## Mouse 8-cell embryos compared with 4-cell embryos: whole-embryo proteome (1 to 210 of 841)

Whole mouse embryos at the four-cell and eight-cell stages were profiled by ultrasensitive label-free proteomics. Between these stages the embryo doubles its number of nuclei and begins compaction. Protein made from zygotic transcripts increasingly replaces the maternal stock inherited from the oocyte.

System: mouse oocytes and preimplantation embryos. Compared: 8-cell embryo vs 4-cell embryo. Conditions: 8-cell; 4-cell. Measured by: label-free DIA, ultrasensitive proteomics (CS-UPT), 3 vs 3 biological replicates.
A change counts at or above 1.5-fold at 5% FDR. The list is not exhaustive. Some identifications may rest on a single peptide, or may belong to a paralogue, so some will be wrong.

Of 5091 proteins compared, 611 were higher and 230 lower in “8-cell” than in “4-cell”.

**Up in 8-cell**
symbol,protein name,fold
Ddx49,Probable ATP-dependent RNA helicase DDX49,6.1×
H1-4,Histone H1.4,6×
Nedd4l,E3 ubiquitin-protein ligase NEDD4-like,5.6×
F11r,Junctional adhesion molecule A,5.4×
Nkrf,NF-kappa-B-repressing factor,5.4×
Bend3,BEN domain-containing protein 3,5.2×
Dbt,"Lipoamide acyltransferase component of branched-chain alpha-keto acid dehydrogenase complex, mitochondrial",5×
H1-2,Histone H1.2,4.9×
Ubtd1,Ubiquitin domain-containing protein 1,4.8×
Aen,Apoptosis-enhancing nuclease,4.8×
Qtrt1,Queuine tRNA-ribosyltransferase catalytic subunit 1,4.7×
Nabp1,SOSS complex subunit B2,4.5×
H1-5,Histone H1.5,4.4×
Slc5a6,Sodium-dependent multivitamin transporter,4.4×
Gtf2h4,General transcription factor IIH subunit 4,4.4×
Smn1,Survival motor neuron protein,4.3×
Kmt2c,Histone-lysine N-methyltransferase 2C,4.2×
Rpusd2,Pseudouridylate synthase RPUSD2,4.2×
Med17,Mediator of RNA polymerase II transcription subunit 17,4×
Gnl3,Guanine nucleotide-binding protein-like 3,4×
Rpl7l1,Large ribosomal subunit protein uL30-like 1,3.9×
Sord,Sorbitol dehydrogenase,3.9×
Gpd2,"Glycerol-3-phosphate dehydrogenase, mitochondrial",3.9×
Zmpste24,CAAX prenyl protease 1 homolog,3.8×
Ddx31,ATP-dependent DNA helicase DDX31,3.8×
Irf2bpl,Probable E3 ubiquitin-protein ligase IRF2BPL,3.7×
Cmss1,Protein CMSS1,3.7×
Tmem186,Transmembrane protein 186,3.7×
H1-3,Histone H1.3,3.6×
Mybbp1a,Myb-binding protein 1A,3.4×
Acadm,"Medium-chain specific acyl-CoA dehydrogenase, mitochondrial",3.4×
Plekhg5,Pleckstrin homology domain-containing family G member 5,3.3×
Amt,"Aminomethyltransferase, mitochondrial",3.3×
Ebna1bp2,Probable rRNA-processing protein EBP2,3.3×
Ubtf,Nucleolar transcription factor 1,3.3×
Sfn,14-3-3 protein sigma,3.2×
Gtf3c1,General transcription factor 3C polypeptide 1,3.2×
Bcat1,"Branched-chain-amino-acid aminotransferase, cytosolic",3.2×
Grk2,Beta-adrenergic receptor kinase 1,3.2×
Ftsj3,pre-rRNA 2'-O-ribose RNA methyltransferase FTSJ3,3.2×
Trim43c,Tripartite motif-containing protein 43C,3.1×
Ivns1abp,Influenza virus NS1A-binding protein homolog,3.1×
Utp18,U3 small nucleolar RNA-associated protein 18 homolog,3.1×
Trim43a,Tripartite motif-containing protein 43A,3.1×
P4ha1,Prolyl 4-hydroxylase subunit alpha-1,3.1×
Timd2,T-cell immunoglobulin and mucin domain-containing protein 2,3.1×
Slc19a3,Thiamine transporter 2,3×
Hprt1,Hypoxanthine-guanine phosphoribosyltransferase,3×
Stag2,Cohesin subunit SA-2,3×
Nat10,RNA cytidine acetyltransferase,3×
Polr1b,DNA-directed RNA polymerase I subunit RPA2,3×
Noc3l,Nucleolar complex protein 3 homolog,3×
Rngtt,mRNA-capping enzyme,2.9×
Iap,IgE-binding protein,2.9×
Rreb1,Ras-responsive element-binding protein 1,2.9×
Ddx18,ATP-dependent RNA helicase DDX18,2.9×
Fbxo15,F-box only protein 15,2.9×
Dhx33,ATP-dependent RNA helicase DHX33,2.9×
Mrps17,Small ribosomal subunit protein uS17m,2.9×
Wdr3,WD repeat-containing protein 3,2.9×
Ubr5,E3 ubiquitin-protein ligase UBR5,2.9×
Rpf2,Ribosome production factor 2 homolog,2.9×
Mrto4,mRNA turnover protein 4 homolog,2.8×
Mrpl22,Large ribosomal subunit protein uL22m,2.8×
Ddx21,Nucleolar RNA helicase 2,2.8×
Lig3,DNA ligase 3,2.8×
Dcaf13,DDB1- and CUL4-associated factor 13,2.8×
Gldc,"Glycine dehydrogenase (decarboxylating), mitochondrial",2.8×
Gemin7,Gem-associated protein 7,2.7×
Syngr1,Synaptogyrin-1,2.7×

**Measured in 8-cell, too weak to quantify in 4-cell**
gene name,protein name,replicates detected
H3-5/H3-3a,Histone H3.3C,3/3
Smg7,Nonsense-mediated mRNA decay factor SMG7,3/3
Bhmt,Betaine--homocysteine S-methyltransferase 1,3/3
Gk5,Glycerol kinase 5,3/3
Riox2,Ribosomal oxygenase 2,3/3
Sgk1,Serine/threonine-protein kinase Sgk1,3/3
Gata6,Transcription factor GATA-6,3/3
Btbd1,BTB/POZ domain-containing protein 1,3/3
Map2k7,Dual specificity mitogen-activated protein kinase kinase 7,3/3
Cyp2s1,Cytochrome P450 2S1,3/3
Fcf1,rRNA-processing protein FCF1 homolog,3/3
Aebp2,Zinc finger protein AEBP2,3/3
H2ac21,Histone H2A type 2-B,3/3
Rbm47,RNA-binding protein 47,3/3
Tead1,Transcriptional enhancer factor TEF-1,3/3
Atn1,Atrophin-1,3/3
Tead4,Transcriptional enhancer factor TEF-3,3/3
Ppig,Peptidyl-prolyl cis-trans isomerase G,3/3
Hpf1,Histone PARylation factor 1,3/3
Steap3,Metalloreductase STEAP3,3/3
Ebp,"3-beta-hydroxysteroid-Delta(8),Delta(7)-isomerase",3/3
Tmx2,Thioredoxin-related transmembrane protein 2,3/3
Mrpl18,Large ribosomal subunit protein uL18m,3/3
Rbm34,RNA-binding protein 34,3/3
Slc6a8,Sodium- and chloride-dependent creatine transporter 1,3/3
Dmgdh,"Dimethylglycine dehydrogenase, mitochondrial",3/3
Sox15,Transcription factor SOX-15,3/3
Jarid2,Protein Jumonji,3/3
Tle4,Transducin-like enhancer protein 4,3/3
Lias,"Lipoyl synthase, mitochondrial",3/3
Znf568,Zinc finger protein 568,3/3
Znf148,Zinc finger protein 148,3/3
Polr1h,DNA-directed RNA polymerase I subunit RPA12,3/3
Gemin2,Gem-associated protein 2,3/3
Ncaph2,Condensin-2 complex subunit H2,3/3
Gprc5a,Retinoic acid-induced protein 3,3/3
Zfp36l2,mRNA decay activator protein ZFP36L2,3/3
Ptcd2,"Pentatricopeptide repeat-containing protein 2, mitochondrial",3/3
Dph1,2-(3-amino-3-carboxypropyl)histidine synthase subunit 1,3/3
Edc3,Enhancer of mRNA-decapping protein 3,3/3
Ripor1,Rho family-interacting cell polarization regulator 1,3/3
Snx30,Sorting nexin-30,3/3
Tmem192,Transmembrane protein 192,3/3
Esrrb,Steroid hormone receptor ERR2,3/3
Msh3,DNA mismatch repair protein Msh3,3/3
Exoc3,Exocyst complex component 3,3/3
Wdr4,tRNA (guanine-N(7)-)-methyltransferase non-catalytic subunit WDR4,3/3
Mettl16,RNA N(6)-adenosine-methyltransferase METTL16,3/3
Spint1,Kunitz-type protease inhibitor 1,3/3
Wiz,Protein Wiz,3/3
Pou5f1,"POU domain, class 5, transcription factor 1",3/3
P4ha2,Prolyl 4-hydroxylase subunit alpha-2,3/3
Sirt6,NAD-dependent protein deacylase sirtuin-6,3/3
Bckdk,Branched-chain alpha-ketoacid dehydrogenase kinase,3/3
Ints6,Integrator complex subunit 6,3/3
Hps3,BLOC-2 complex member HPS3,3/3
Ss18,Protein SSXT,3/3
Slc4a11,Solute carrier family 4 member 11,3/3
Fsaf1,40S small subunit processome assembly factor 1,3/3
Chmp4c,Charged multivesicular body protein 4c,3/3
Reep1,Receptor expression-enhancing protein 1,3/3
Nhsl3,NHS-like protein 3,3/3
Skp2,S-phase kinase-associated protein 2,3/3
Spry2,Protein sprouty homolog 2,3/3
Cox7c,"Cytochrome c oxidase subunit 7C, mitochondrial",3/3
Pard6b,Partitioning defective 6 homolog beta,3/3
Wdfy1,WD repeat and FYVE domain-containing protein 1,3/3
Sp2,Transcription factor Sp2,3/3
Isg20l2,Interferon-stimulated 20 kDa exonuclease-like 2,3/3
Rbpms,RNA-binding protein with multiple splicing,3/3

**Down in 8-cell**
gene,protein name,fold
Klc1,Kinesin light chain 1,6.2×
Actb,"Actin, cytoplasmic 1",4.8×
Gtf2a1l,TFIIA-alpha and beta-like factor,4.7×
Grb10,Growth factor receptor-bound protein 10,3.9×
Tex264,Testis-expressed protein 264 homolog,3.9×
Tiparp,Protein mono-ADP-ribosyltransferase TIPARP,3.8×
Cnpy4,Protein canopy homolog 4,3.6×
Adcy6,Adenylate cyclase type 6,3.5×
Riox1,Ribosomal oxygenase 1,3.3×
Tdrd1,Tudor domain-containing protein 1,3.2×
Ube2q2,Ubiquitin-conjugating enzyme E2 Q2,3.1×
Cdca3,Cell division cycle-associated protein 3,3.1×
Tmem42,Transmembrane protein 42,3×
Gpbp1,Vasculin,3×
Oog3,Oogenesin-3,3×
Fam117b,Protein FAM117B,2.9×
Txndc12,Thioredoxin domain-containing protein 12,2.8×
Rcn2,Reticulocalbin-2,2.8×
Cdip1,Cell death-inducing p53-target protein 1,2.7×
Ybx2,Y-box-binding protein 2,2.7×
Spcs1,Signal peptidase complex subunit 1,2.7×
Calr,Calreticulin,2.6×
Pdia3,Protein disulfide-isomerase A3,2.6×
Rab3d,Ras-related protein Rab-3D,2.6×
Trps1,Zinc finger transcription factor Trps1,2.6×
Sdf2l1,Stromal cell-derived factor 2-like protein 1,2.6×
Slc7a6os,Probable RNA polymerase II nuclear localization protein SLC7A6OS,2.5×
Golga7,Golgin subfamily A member 7,2.5×
Il1rap,Interleukin-1 receptor accessory protein,2.5×
Slc7a2,Cationic amino acid transporter 2,2.4×
Tmem230,Transmembrane protein 230,2.4×
Pbld2,Phenazine biosynthesis-like domain-containing protein 2,2.4×
Pdia4,Protein disulfide-isomerase A4,2.3×
Creld2,Protein disulfide isomerase Creld2,2.3×
Q8BGC1,UPF0489 protein C5orf22 homolog,2.3×
Rnf34,E3 ubiquitin-protein ligase RNF34,2.3×
Slc34a2,Sodium-dependent phosphate transport protein 2B,2.3×
Atf7ip,Activating transcription factor 7-interacting protein 1,2.3×
Hsf1,Heat shock factor protein 1,2.3×
Rnf141,RING finger protein 141,2.3×
P4hb,Protein disulfide-isomerase,2.3×
Esrp2,Epithelial splicing regulatory protein 2,2.3×
Bcar3,Breast cancer anti-estrogen resistance protein 3 homolog,2.3×
Ero1a,ERO1-like protein alpha,2.3×
Fam83g,Protein FAM83G,2.3×
Amfr,E3 ubiquitin-protein ligase AMFR,2.2×
Hyou1,Hypoxia up-regulated protein 1,2.2×
Nopchap1,NOP protein chaperone 1,2.2×
Calu,Calumenin,2.2×
Lemd2,LEM domain-containing protein 2,2.2×
Ssr1,Translocon-associated protein subunit alpha,2.2×
Kct2,Keratinocyte-associated transmembrane protein 2,2.2×
Sec62,Translocation protein SEC62,2.1×
Prkcsh,Glucosidase 2 subunit beta,2.1×
Tcn2,Transcobalamin-2,2.1×
Bmp15,Bone morphogenetic protein 15,2.1×
Ern1,Serine/threonine-protein kinase/endoribonuclease IRE1,2.1×
Ndfip2,NEDD4 family-interacting protein 2,2.1×
Cnpy2,Protein canopy homolog 2,2.1×
Stx17,Syntaxin-17,2.1×
Ifitm3,Interferon-induced transmembrane protein 3,2.1×
Hspa5,Endoplasmic reticulum chaperone BiP,2.1×
Cdc42se2,CDC42 small effector protein 2,2.1×
Cep57l1,Centrosomal protein CEP57L1,2×
Eif4e1b,Eukaryotic translation initiation factor 4E type 1B,2×
Parp12,Protein mono-ADP-ribosyltransferase PARP12,2×
Skp1,S-phase kinase-associated protein 1,2×
Alg1,Chitobiosyldiphosphodolichol beta-mannosyltransferase,2×
Naa11,N-alpha-acetyltransferase 11,2×
Sdf2,Stromal cell-derived factor 2,2×

Linker histones H1.2 to H1.5 rose several-fold, and histones and ribosomal proteins as groups were higher in eight-cell embryos. These fit more nuclei and growing ribosome production, as do the nucleolar and rRNA-processing proteins Gnl3, Utp15, Ddx49 and Nifk. Many endoplasmic reticulum proteins, including calreticulin, Pdia3, Sdf2l1 and Sec62, were lower, as were oocyte-associated Ybx2, Tdrd1 and Oog3.